rsmH (Ribosomal RNA small subunit methyltransferase H) in Bordetella pertussis

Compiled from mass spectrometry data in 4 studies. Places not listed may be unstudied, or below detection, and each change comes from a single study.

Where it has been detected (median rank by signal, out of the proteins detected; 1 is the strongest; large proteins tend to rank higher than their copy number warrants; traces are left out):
• cultured cells — no. 490 of 1500 (4 studies, 370 to 630)

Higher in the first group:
• Bordetella pertussis Tohama I cultured in Steiner-Scholte medium; hfq deletion vs wild type, both in iron-depleted medium: 1.6-fold (n=4)
• Bordetella pertussis Tohama I cultured in Steiner-Scholte medium; iron-depleted vs iron-replete medium, hfq mutant: 1.8-fold (n=4)